Vwa8 (von Willebrand factor A domain-containing protein 8), Rattus norvegicus

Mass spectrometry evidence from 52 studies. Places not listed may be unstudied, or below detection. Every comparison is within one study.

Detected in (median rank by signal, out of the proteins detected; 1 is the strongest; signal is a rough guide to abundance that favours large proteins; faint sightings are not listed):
* left ventricle [no. 270 of 5400 (1 study)]
* right ventricle [no. 300 of 5300 (1 study)]
* spinal cord [no. 490 of 6700 (2 studies, 410 to 580)]
* left atrium [no. 560 of 5600 (1 study)]
* right atrium [no. 580 of 5700 (1 study)]
* heart left ventricle [no. 510 of 3300 (4 studies, 46 to 980)]
* heart [no. 610 of 3200 (10 studies, middle half 490 to 710)]
* kidney tubules [no. 1100 of 5900 (1 study)]
* atrial cardiomyocytes [no. 1000 of 4400 (1 study)]
* kidney [no. 1200 of 6200 (4 studies, 840 to 2100)]
* INS-1E cells [no. 1700 of 10000 (1 study)]
* glomerulus [no. 1400 of 6200 (1 study)]
* R28 cells [no. 1200 of 4200 (1 study)]
* cardiomyocytes [no. 1400 of 5500 (1 study)]
* neurointermediate lobe of pituitary [no. 1700 of 7400 (2 studies, 540 to 2800)]
* liver [no. 1200 of 3600 (8 studies, middle half 820 to 1500)]
* cerebellar white matter [no. 1500 of 4900 (1 study)]
* NR8383 cells [no. 1800 of 6000 (1 study)]
* prostate [no. 1500 of 3900 (1 study)]
* bone marrow mesenchymal stromal cells [no. 2100 of 7300 (1 study)]
* cerebellum molecular layer [no. 1900 of 5100 (1 study)]
* frontal cortex [no. 2200 of 5800 (2 studies, 2100 to 2300)]
* trigeminal ganglion [no. 2100 of 4800 (1 study)]
* skeletal muscle [no. 1800 of 3400 (1 study)]
* lung [no. 2900 of 7600 (2 studies, 2800 to 3100)]
* hippocampus [no. 2800 of 6800 (4 studies, 1700 to 3800)]
* submandibular gland [no. 2400 of 4700 (1 study)]
* testis [no. 2500 of 4400 (2 studies, 2000 to 3000)]
* cerebral cortex [no. 2400 of 3900 (1 study)]
* brain [no. 2700 of 3900 (3 studies, 1800 to 3100)]

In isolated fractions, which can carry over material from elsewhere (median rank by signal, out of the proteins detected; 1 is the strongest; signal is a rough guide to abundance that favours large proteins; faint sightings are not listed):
* heart, mitochondria [no. 130 of 790 (1 study)]
* INS-1E cells, membranes [no. 700 of 9300 (1 study)]
* liver, microsomes [no. 680 of 5400 (1 study)]
* right ventricle, mitochondria [no. 730 of 2500 (1 study)]
* frontal cortex, synaptosomes [no. 1600 of 6700 (1 study)]
* INS-1E cells, nucleus [no. 2200 of 9300 (1 study)]

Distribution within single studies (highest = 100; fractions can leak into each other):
* left ventricle 100, right ventricle 77, left atrium 28, right atrium 26
* kidney 100, skeletal muscle 45, lung 27, testis 26
* angiotumoroids 100, microvascular fragment spheroids 57, tumor cell spheroids 36
* fractions of INS-1E cells: membranes 100, whole 35, nucleus 26

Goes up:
* angiotumoroid (tumor cells plus microvascular fragments) vs tumor cell spheroid [angiotumoroids of primary rat breast tumor cells co-cultured with adipose-derived microvascular fragments in low-attachment culture vs spheroids of primary rat breast tumor cells grown in low-attachment culture]: 2.5× (n=4)
* angiotumoroid (tumor cells plus microvascular fragments) vs microvascular fragment spheroid [angiotumoroids of primary rat breast tumor cells co-cultured with adipose-derived microvascular fragments in low-attachment culture vs spheroids of rat adipose-derived microvascular fragments grown in low-attachment culture]: 1.8× (n=4)

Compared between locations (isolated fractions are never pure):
* membrane fraction vs total lysate [Rattus norvegicus INS-1E cells]: 2.4× higher (n=3)
* tubules vs glomeruli, after ex vivo perifusion [Rattus norvegicus]: 1.9× higher (n=3)
* left atrium vs left ventricle [heart tissue of rats]: 3.6× lower (n=3)
* lung vs kidney [Rattus norvegicus]: 3.9× lower (n=4)
* right atrium vs right ventricle [heart tissue of rats]: 2.9× lower (n=3)
* leg muscle vs kidney [Rattus norvegicus]: 2.1× lower (n=4)
* testis vs kidney [Rattus norvegicus]: 3.7× lower (n=4)
* testis vs liver [Rattus norvegicus]: 1.8× lower (n=3)